# LOC685619 (Protein LOC685619) in Rattus norvegicus

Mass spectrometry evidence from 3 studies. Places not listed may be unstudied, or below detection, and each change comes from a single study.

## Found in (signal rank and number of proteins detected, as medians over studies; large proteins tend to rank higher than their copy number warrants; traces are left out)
- neurointermediate lobe of pituitary  rank 4300 of 7800 (1 study)
- heart  rank 4300 of 6700 (1 study)

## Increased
- membrane-enriched fraction of rat L6 myoblast cell line differentiated into myotubes | 3 days of differentiation vs undifferentiated myoblasts | 1.5-fold (n=3)
- membrane-enriched fraction of rat L6 myoblast cell line differentiated into myotubes | 7-day myotubes vs undifferentiated myoblasts | 2.2-fold (n=3)